Title: Neurospora crassa dak-1 Dihydroxyacetone kinase 1

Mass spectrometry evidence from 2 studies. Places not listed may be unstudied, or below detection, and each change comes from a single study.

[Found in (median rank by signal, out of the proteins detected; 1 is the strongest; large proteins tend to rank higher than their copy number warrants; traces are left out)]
  conidia — rank 250 of 3600 (1 study)
  mycelium — rank 430 of 3600 (1 study)
  cultured cells — rank 1300 of 3600 (1 study)